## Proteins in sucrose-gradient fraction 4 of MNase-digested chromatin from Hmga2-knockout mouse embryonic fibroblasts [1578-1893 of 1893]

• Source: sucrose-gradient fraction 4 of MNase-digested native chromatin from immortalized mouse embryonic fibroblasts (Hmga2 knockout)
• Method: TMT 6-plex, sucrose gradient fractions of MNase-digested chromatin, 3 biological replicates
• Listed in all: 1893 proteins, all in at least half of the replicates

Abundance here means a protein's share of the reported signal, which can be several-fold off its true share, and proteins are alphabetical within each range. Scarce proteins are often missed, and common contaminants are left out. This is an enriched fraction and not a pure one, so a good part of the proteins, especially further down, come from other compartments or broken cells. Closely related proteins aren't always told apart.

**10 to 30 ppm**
• 1110059E24Rik, Uncharacterized protein C9orf85 homolog [Q9CQ90]
• Abcf2, ATP-binding cassette sub-family F member 2 [Q99LE6]
• Abraxas1, BRCA1-A complex subunit Abraxas 1 [Q8BPZ8]
• Acads, Short-chain specific acyl-CoA dehydrogenase, mitochondrial [Q07417]
• Aco1, Cytoplasmic aconitate hydratase [P28271]
• Adarb1, Double-stranded RNA-specific editase 1 [Q91ZS8]
• Ap3d1, AP-3 complex subunit delta-1 [O54774]
• Aptx, Aprataxin [Q7TQC5]
• Arl8b, ADP-ribosylation factor-like protein 8B [Q9CQW2]
• Atp6v1f, V-type proton ATPase subunit F [Q9D1K2]
• Bag6, Large proline-rich protein BAG6 [Q9Z1R2]
• Baz2a, Bromodomain adjacent to zinc finger domain protein 2A [Q91YE5]
• Bmi1, Polycomb complex protein BMI-1 [P25916]
• Brd8, Bromodomain-containing protein 8 [Q8R3B7]
• Brix1, Ribosome biogenesis protein BRX1 homolog [Q9DCA5]
• Cactin, Splicing factor Cactin [Q9CS00]
• Capn6, Calpain-6 [O35646]
• Capns1, Calpain small subunit 1 [O88456]
• Ccdc47, PAT complex subunit CCDC47 [Q9D024]
• Cdk12, Cyclin-dependent kinase 12 [Q14AX6]
• Cdyl, Chromodomain Y-like protein [Q9WTK2]
• Cers2, Ceramide synthase 2 [Q924Z4]
• Chchd2, Coiled-coil-helix-coiled-coil-helix domain-containing protein 2 [Q9D1L0]
• Chmp2a, Charged multivesicular body protein 2a [Q9DB34]
• Chmp2b, Charged multivesicular body protein 2b [Q8BJF9]
• Cnn3, Calponin-3 [Q9DAW9]
• Col4a1, Collagen alpha-1(IV) chain [P02463]
• Col4a5, Col4a5 protein [Q80V57]
• Colec12, Collectin-12 [Q8K4Q8]
• Comt, Catechol O-methyltransferase [O88587]
• Copb1, Coatomer subunit beta [Q9JIF7]
• Cpne8, Copine-8 [Q9DC53]
• Cpt2, Carnitine O-palmitoyltransferase 2, mitochondrial [P52825]
• Cryzl1, Quinone oxidoreductase-like protein 1 [Q921W4]
• Ctc1, CST complex subunit CTC1 [Q5SUQ9]
• Cwc22, Pre-mRNA-splicing factor CWC22 homolog [Q8C5N3]
• Cwf19l1, CWF19-like protein 1 [Q8CI33]
• Dag1, Dystroglycan 1 [Q62165]
• Daxx, Death domain-associated protein 6 [O35613]
• Dbn1, Drebrin [Q9QXS6]
• Ddx41, Probable ATP-dependent RNA helicase DDX41 [Q91VN6]
• Dhx16, DEAH-box helicase 16 [Q05BH3]
• Dpysl2, Dihydropyrimidinase-related protein 2 [O08553]
• Dynlrb1, Dynein light chain roadblock-type 1 [P62627]
• Echs1, Enoyl-CoA hydratase, mitochondrial [Q8BH95]
• Eefsec, Selenocysteine-specific elongation factor [Q9JHW4]
• Ehd4, EH domain-containing protein 4 [Q9EQP2]
• Emb, Embigin [P21995]
• Emg1, Ribosomal RNA small subunit methyltransferase NEP1 [O35130]
• Exoc1, Exocyst complex component 1 [Q8R3S6]
• Fads2, Acyl-CoA 6-desaturase [Q9Z0R9]
• Fam76b, Protein FAM76B [Q80XP8]
• Fam98a, Protein FAM98A [Q3TJZ6]
• Fanci, Fanconi anemia group I protein homolog [Q8K368]
• Fasn, Fatty acid synthase [P19096]
• Fbn1, Fibrillin-1 [Q61554]
• Fech, Ferrochelatase, mitochondrial [P22315]
• Fhod1, FH1/FH2 domain-containing protein 1 [Q6P9Q4]
• Fkbp8, Peptidyl-prolyl cis-trans isomerase FKBP8 [O35465]
• Flot2, Flotillin-2 [Q60634]
• Foxk2, Forkhead box protein K2 [Q3UCQ1]
• Fxr2, RNA-binding protein FXR2 [Q9WVR4]
• Gba1, Lysosomal acid glucosylceramidase [P17439]
• Git1, ARF GTPase-activating protein GIT1 [Q68FF6]
• Gnaq, Guanine nucleotide-binding protein G(q) subunit alpha [P21279]
• Gorab, RAB6-interacting golgin [Q8BRM2]
• Gpr107, Protein GPR107 [Q8BUV8]
• Grsf1, G-rich sequence factor 1 [Q8C5Q4]
• Gtf2e1, General transcription factor IIE subunit 1 [Q9D0D5]
• H2-D1/H2-L, H-2 class I histocompatibility antigen, D-B alpha chain [P01899]
• H2ac21, Histone H2A type 2-B [Q64522]
• Haus7, HAUS augmin-like complex subunit 7 [Q8BKT8]
• Hcfc2, Host cell factor 2 [Q9D968]
• Hdac3, Histone deacetylase 3 [O88895]
• Heatr3, HEAT repeat-containing protein 3 [Q8BQM4]
• Htra2, Serine protease HTRA2, mitochondrial [Q9JIY5]
• Hyou1, Hypoxia up-regulated protein 1 [Q9JKR6]
• Ice2, Little elongation complex subunit 2 [Q3UZ18]
• Idh3a, Isocitrate dehydrogenase [NAD] subunit alpha, mitochondrial [Q9D6R2]
• Igf2bp3, Insulin-like growth factor 2 mRNA-binding protein 3 [Q9CPN8]
• Ing2, Inhibitor of growth protein 2 [Q9ESK4]
• Ints11, Integrator complex subunit 11 [Q9CWS4]
• Ipo7, Importin-7 [Q9EPL8]
• Irf2bpl, Probable E3 ubiquitin-protein ligase IRF2BPL [Q8K3X4]
• Irgm1, Immunity-related GTPase family M protein 1 [Q60766]
• Isg20l2, Interferon-stimulated 20 kDa exonuclease-like 2 [Q3U1G5]
• Ist1, IST1 homolog [Q9CX00]
• Itch, E3 ubiquitin-protein ligase Itchy [Q8C863]
• Itga5, Integrin alpha-5 [P11688]
• Kank2, KN motif and ankyrin repeat domain-containing protein 2 [Q8BX02]
• Kgd4, Alpha-ketoglutarate dehydrogenase component 4 [Q9CQX8]
• Khdrbs3, KH domain-containing, RNA-binding, signal transduction-associated protein 3 [Q9R226]
• Kif4, Chromosome-associated kinesin KIF4 [P33174]
• Lama5, Laminin subunit alpha-5 [Q61001]
• Lin9, Protein lin-9 homolog [Q8C735]
• Lnpk, Endoplasmic reticulum junction formation protein lunapark [Q7TQ95]
• Lonp1, Lon protease homolog, mitochondrial [Q8CGK3]
• Loxl2, Lysyl oxidase homolog 2 [P58022]
• Lpp, Lipoma-preferred partner homolog [Q8BFW7]
• LRWD1, Leucine-rich repeat and WD repeat-containing protein 1 [Q8BUI3]
• Lsm5, U6 snRNA-associated Sm-like protein LSm5 [P62322]
• Lss, Lanosterol synthase [Q8BLN5]
• Ltbp1, Latent-transforming growth factor beta-binding protein 1 [Q8CG19]
• Magi3, Membrane-associated guanylate kinase, WW and PDZ domain-containing protein 3 [Q9EQJ9]
• Map2, Microtubule-associated protein [Q3TLQ0]
• Mapre2, Microtubule-associated protein RP/EB family member 2 [Q8R001]
• Max, Protein max [P28574]
• Mbnl2, Muscleblind-like protein 2 [Q8C181]
• Mecom, Histone-lysine N-methyltransferase MECOM [P14404]
• Mecp2, Methyl-CpG-binding protein 2 [Q9Z2D6]
• Mpp1, 55 kDa erythrocyte membrane protein [P70290]
• Mrpl1, Large ribosomal subunit protein uL1m [Q99N96]
• Mrpl12, Large ribosomal subunit protein bL12m [Q9DB15]
• Mrpl46, Large ribosomal subunit protein mL46 [Q9EQI8]
• Msln, Mesothelin [Q61468]
• Mtres1, Mitochondrial transcription rescue factor 1 [Q9CQF4]
• Myo15a, Unconventional myosin-XV [Q9QZZ4]
• Naa11, N-alpha-acetyltransferase 11 [Q3UX61]
• Ncoa5, Nuclear receptor coactivator 5 [Q91W39]
• Ndufa7, NADH dehydrogenase [ubiquinone] 1 alpha subcomplex subunit 7 [Q9Z1P6]
• Ndufa8, NADH dehydrogenase [ubiquinone] 1 alpha subcomplex subunit 8 [Q9DCJ5]
• Ndufab1, Acyl carrier protein, mitochondrial [Q9CR21]
• Ndufb10, NADH dehydrogenase [ubiquinone] 1 beta subcomplex subunit 10 [Q9DCS9]
• Ndufs4, NADH dehydrogenase [ubiquinone] iron-sulfur protein 4, mitochondrial [Q9CXZ1]
• Nemf, Ribosome quality control complex subunit NEMF [Q8CCP0]
• Nfib, Nuclear factor 1 B-type [P97863]
• Nmt2, Glycylpeptide N-tetradecanoyltransferase 2 [O70311]
• Noc2l, Nucleolar complex protein 2 homolog [Q9WV70]
• Nol11, Nucleolar protein 11 [Q8BJW5]
• Nol9, Polynucleotide 5'-hydroxyl-kinase NOL9 [Q3TZX8]
• Nomo1, BOS complex subunit NOMO1 [Q6GQT9]
• Nosip, Nitric oxide synthase-interacting protein [Q9D6T0]
• Nrde2, Nuclear exosome regulator NRDE2 [Q80XC6]
• Nsrp1, Nuclear speckle splicing regulatory protein 1 [Q5NCR9]
• Nt5dc2, 5'-nucleotidase domain containing 2 [A0A2I3BR81]
• Nvl, Nuclear valosin-containing protein-like [Q9DBY8]
• Oat, Ornithine aminotransferase, mitochondrial [P29758]
• Pacsin3, Protein kinase C and casein kinase II substrate protein 3 [Q99JB8]
• Pbdc1, Protein PBDC1 [Q9D0B6]
• Pdcd6, Programmed cell death protein 6 [P12815]
• Pdia4, Protein disulfide-isomerase A4 [P08003]
• Pelp1, Proline-, glutamic acid- and leucine-rich protein 1 [Q9DBD5]
• Phf10, PHD finger protein 10 [Q9D8M7]
• Phf2, Lysine-specific demethylase PHF2 [Q9WTU0]
• Pigs, GPI-anchor transamidase component PIGS [Q6PD26]
• Plp2, Proteolipid protein 2 [Q9R1Q7]
• Ppfia1, Ppfia1 protein [B2RXW8]
• Ppic, Peptidyl-prolyl cis-trans isomerase C [P30412]
• Ppid, Peptidyl-prolyl cis-trans isomerase D [Q9CR16]
• Ppp1r8, Nuclear inhibitor of protein phosphatase 1 [Q8R3G1]
• Prdx4, Peroxiredoxin-4 [O08807]
• Prkar1a, cAMP-dependent protein kinase type I-alpha regulatory subunit [Q9DBC7]
• Prkcb/Prkca, Protein kinase C beta type [P68404]
• Ptges3, Prostaglandin E synthase 3 [Q9R0Q7]
• Ptpn11, Tyrosine-protein phosphatase non-receptor type 11 [P35235]
• Pttg1ip, Pituitary tumor-transforming gene 1 protein-interacting protein [Q8R143]
• Pwp1, Periodic tryptophan protein 1 homolog [Q99LL5]
• Rab34, Ras-related protein Rab-34 [Q64008]
• Raph1, Ras association (RalGDS/AF-6) and pleckstrin homology domains 1 [F2Z3U3]
• Rbm6, RNA binding motif protein 6 [Q3ULB0]
• Rbms1, RNA-binding motif, single-stranded-interacting protein 1 [Q91W59]
• Rexo4, RNA exonuclease 4 [Q6PAQ4]
• Rnaseh2b, Ribonuclease H2 subunit B [Q80ZV0]
• RO60, RNA-binding protein Ro60 [O08848]
• Rpap3, RNA polymerase II-associated protein 3 [Q9D706]
• Rras, Ras-related protein R-Ras [P10833]
• Rrp1b, Ribosomal RNA processing protein 1 homolog B [Q91YK2]
• Rsrc2, Arginine/serine-rich coiled-coil protein 2 [A2RTL5]
• Sac3d1, SAC3 domain-containing protein 1 [A6H687]
• Sars1, Serine--tRNA ligase, cytoplasmic [P26638]
• Scamp2, Secretory carrier-associated membrane protein 2 [Q9ERN0]
• Sdf2, Stromal cell-derived factor 2 [Q9DCT5]
• Sec11a, Signal peptidase complex catalytic subunit SEC11A [Q9R0P6]
• Sel1l, Protein sel-1 homolog 1 [Q9Z2G6]
• Sephs1, Selenide, water dikinase 1 [Q8BH69]
• Sfxn1, Sideroflexin-1 [Q99JR1]
• Sipa1, Signal-induced proliferation-associated protein 1 [P46062]
• Slc12a7, Solute carrier family 12 member 7 [Q9WVL3]
• Slc16a1, Monocarboxylate transporter 1 [P53986]
• Slc25a11, Mitochondrial 2-oxoglutarate/malate carrier protein [Q9CR62]
• Slc4a1ap, Solute carrier family 4 (anion exchanger), member 1, adaptor protein [E9Q585]
• Snip1, Smad nuclear-interacting protein 1 [Q8BIZ6]
• Snx2, Sorting nexin-2 [Q9CWK8]
• Srgap1/Srgap3, SLIT-ROBO Rho GTPase-activating protein 1 [Q91Z69]
• Stk24/Stk25, Serine/threonine-protein kinase 24 [Q99KH8]
• Stom, Stomatin [P54116]
• Strn, Striatin [O55106]
• Sumo2/Sumo3, Small ubiquitin-related modifier 2 [P61957]
• Syf2, Pre-mRNA-splicing factor SYF2 [Q9D198]
• Taok3, Serine/threonine-protein kinase TAO3 [Q8BYC6]
• Tars2, Threonine--tRNA ligase, mitochondrial [Q3UQ84]
• Tax1bp3, Tax1-binding protein 3 [Q9DBG9]
• Tdrd3, Tudor domain-containing protein 3 [Q91W18]
• Tead3, Transcriptional enhancer factor TEF-5 [P70210]
• Timm50, Mitochondrial import inner membrane translocase subunit TIM50 [Q9D880]
• Tlk1, Serine/threonine-protein kinase tousled-like 1 [Q8C0V0]
• Tmed4, Transmembrane emp24 domain-containing protein 4 [Q8R1V4]
• Tmem181a, Transmembrane protein 181A [Q3U3W2]
• Tmx1, Thioredoxin-related transmembrane protein 1 [Q8VBT0]
• Tnc, Tenascin [Q80YX1]
• Tomm40, Mitochondrial import receptor subunit TOM40 homolog [Q9QYA2]
• Trio, Triple functional domain protein [Q0KL02]
• Trmt112, Multifunctional methyltransferase subunit TRM112-like protein [Q9DCG9]
• Trmt2a, tRNA (uracil-5-)-methyltransferase homolog A [Q8BNV1]
• Txn, Thioredoxin [P10639]
• Ube2n, Ubiquitin-conjugating enzyme E2 N [P61089]
• Ubtf, Nucleolar transcription factor 1 [P25976]
• Uimc1, BRCA1-A complex subunit RAP80 [Q5U5Q9]
• Utp14a, U3 small nucleolar RNA-associated protein 14 homolog A [Q640M1]
• Utp3, Something about silencing protein 10 [Q9JI13]
• Vasp, Vasodilator-stimulated phosphoprotein [P70460]
• Vezf1, Vascular endothelial zinc finger 1 [Q5SXC4]
• Wac, WW domain-containing adapter protein with coiled-coil [Q924H7]
• Washc1, WASH complex subunit 1 [Q8VDD8]
• Washc2, WASH complex subunit 2 [Q6PGL7]
• Wasl, Actin nucleation-promoting factor WASL [Q91YD9]
• Wdr1, WD repeat-containing protein 1 [O88342]
• Wdr36, WD repeat domain 36 [Q3TA68]
• Wwp2, NEDD4-like E3 ubiquitin-protein ligase WWP2 [Q9DBH0]
• Xpc, DNA repair protein complementing XP-C cells homolog [P51612]
• Xpo1, Exportin-1 [Q6P5F9]
• Yaf2, YY1-associated factor 2 [Q99LW6]
• Yes1, Tyrosine-protein kinase Yes [Q04736]
• Yipf5, Protein YIPF5 [Q9EQQ2]
• Yju2, Splicing factor YJU2 [Q9D6J3]
• Ythdc1, YTH domain-containing protein 1 [E9Q5K9]
• Ythdf1, YTH domain-containing family protein 1 [P59326]
• Zbtb7b, Zinc finger and BTB domain-containing protein 7B [Q64321]
• Zc2hc1a, Zinc finger C2HC domain-containing protein 1A [Q8BJH1]
• Zc3h11a, Zinc finger CCCH domain-containing protein 11A [Q6NZF1]
• Zfp9, Zinc finger protein 9 [Q8BIS1]
• Zmat2, Zinc finger matrin-type protein 2 [Q9CPW7]
• Znf280d, Zinc finger protein 280D [Q68FE8]
• Znf281, Zinc finger protein 281 [Q99LI5]
• Znf598, E3 ubiquitin-protein ligase ZNF598 [Q80YR4]

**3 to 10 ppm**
• 1810009A15Rik, Uncharacterized protein C11orf98 homolog [Q9D937]
• Aebp1, Adipocyte enhancer-binding protein 1 [Q640N1]
• Arfgef2/Arfgef1, Brefeldin A-inhibited guanine nucleotide-exchange protein 2 [A2A5R2]
• Bap1, Ubiquitin carboxyl-terminal hydrolase BAP1 [Q99PU7]
• Bltp3b, Bridge-like lipid transfer protein family member 3B [A2RSJ4]
• Ccdc22, Coiled-coil domain-containing protein 22 [Q9JIG7]
• Cdk13, Cyclin-dependent kinase 13 [Q69ZA1]
• Cirbp, Cold-inducible RNA-binding protein [P60824]
• Cit, Citron Rho-interacting kinase [P49025]
• Crybg1, Beta/gamma crystallin 'Greek key' domain-containing protein [Q8C2S1]
• Dctn6, Dynactin subunit 6 [Q9WUB4]
• Ddah2, Putative hydrolase DDAH2 [Q99LD8]
• Dhx40, Probable ATP-dependent RNA helicase DHX40 [Q6PE54]
• Dip2a, Disco-interacting protein 2 homolog A [Q8BWT5]
• Dnm3, Dynamin-3 [Q8BZ98]
• Emd, Emerin [O08579]
• Fosl2, Fos-related antigen 2 [P47930]
• Ganab, Neutral alpha-glucosidase AB [Q8BHN3]
• Gpc1, Glypican-1 [Q9QZF2]
• Hccs, Holocytochrome c-type synthase [P53702]
• Hk1, Hexokinase-1 [P17710]
• Ilkap, Integrin-linked kinase-associated serine/threonine phosphatase 2C [Q8R0F6]
• Jak1, Tyrosine-protein kinase JAK1 [P52332]
• Jpt2, Jupiter microtubule associated homolog 2 [Q6PGH2]
• Jun, Transcription factor Jun [P05627]
• Kin, DNA/RNA-binding protein KIN17 [Q8K339]
• Kpna1, Importin subunit alpha-5 [Q60960]
• Lsg1, Large subunit GTPase 1 homolog [Q3UM18]
• Lsm14b, Protein LSM14 homolog B [Q8CGC4]
• Lsm6, U6 snRNA-associated Sm-like protein LSm6 [P62313]
• Man2b1, Lysosomal alpha-mannosidase [O09159]
• Map4k4, Mitogen-activated protein kinase kinase kinase kinase 4 [P97820]
• Mif, Macrophage migration inhibitory factor [P34884]
• Mme, Neprilysin [Q61391]
• Mrps9, Small ribosomal subunit protein uS9m [Q9D7N3]
• Mtor, Serine/threonine-protein kinase mTOR [Q9JLN9]
• Nceh1, Neutral cholesterol ester hydrolase 1 [Q8BLF1]
• Ndc80, Kinetochore protein NDC80 homolog [Q9D0F1]
• Nek7, Serine/threonine-protein kinase Nek7 [Q9ES74]
• Nfat5, Nuclear factor of activated T-cells 5 [Q9WV30]
• Nle1, Notchless protein homolog 1 [Q8VEJ4]
• Nol6, Nucleolar protein 6 [Q8R5K4]
• Nol8, Nucleolar protein 8 [Q3UHX0]
• Nudt16l1, Tudor-interacting repair regulator protein [Q8VHN8]
• Nup35, Nucleoporin NUP35 [Q8R4R6]
• Orc6, Origin recognition complex subunit 6 [Q9WUJ8]
• Plcd3, 1-phosphatidylinositol 4,5-bisphosphate phosphodiesterase delta-3 [Q8K2J0]
• Ppp2r2a/Ppp2r2d/Ppp2r2b, Serine/threonine-protein phosphatase 2A 55 kDa regulatory subunit B alpha isoform [Q6P1F6]
• Prmt5, Protein arginine N-methyltransferase 5 [Q8CIG8]
• Prr12, Proline-rich protein 12 [E9PYL2]
• Pxdn, Peroxidasin homolog [Q3UQ28]
• Rbm19, Probable RNA-binding protein 19 [Q8R3C6]
• Rbm28, RNA-binding protein 28 [Q8CGC6]
• Rfc1, Replication factor C subunit 1 [P35601]
• Rybp, RING1 and YY1-binding protein [Q8CCI5]
• Satb2, DNA-binding protein SATB2 [Q8VI24]
• Slc25a1, Tricarboxylate transport protein, mitochondrial [Q8JZU2]
• Slc29a1, Equilibrative nucleoside transporter 1 [Q9JIM1]
• Smad3, Mothers against decapentaplegic homolog 3 [Q8BUN5]
• Spryd7, SPRY domain-containing protein 7 [Q3TFQ1]
• Srgap2, SLIT-ROBO Rho GTPase-activating protein 2 [Q91Z67]
• Stub1, E3 ubiquitin-protein ligase CHIP [Q9WUD1]
• Suclg1, Succinate--CoA ligase [ADP/GDP-forming] subunit alpha, mitochondrial [Q9WUM5]
• Tacc2, Transforming acidic coiled-coil-containing protein 2 [Q9JJG0]
• Terf1, Telomeric repeat-binding factor 1 [P70371]
• Toe1, Target of EGR1 protein 1 [Q9D2E2]
• Tor1aip2, Torsin-1A-interacting protein 2 [Q8BYU6]
• Tsg101, Tumor susceptibility gene 101 protein [Q61187]
• Usp10, Ubiquitin carboxyl-terminal hydrolase 10 [P52479]
• Wdr46, WD repeat-containing protein 46 [Q9Z0H1]
• Xpnpep3, Xaa-Pro aminopeptidase 3 [B7ZMP1]
• Ythdf3, YTH domain-containing family protein 3 [Q8BYK6]
• Zfp646, Zinc finger protein 646 [Q6NV66]
• Znf593, Zinc finger protein 593 [Q9DB42]

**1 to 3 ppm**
• Eif2ak2, Interferon-induced, double-stranded RNA-activated protein kinase [Q03963]
• Knstrn, Small kinetochore-associated protein [Q9D9Z1]
• Mepce, 7SK snRNA methylphosphate capping enzyme [Q8K3A9]
• Pcm1, Pericentriolar material 1 protein [Q9R0L6]
• Recql, ATP-dependent DNA helicase Q1 [Q9Z129]
• Wwtr1, WW domain-containing transcription regulator protein 1 [Q9EPK5]

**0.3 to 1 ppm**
• Spag5, Sperm-associated antigen 5 [Q7TME2]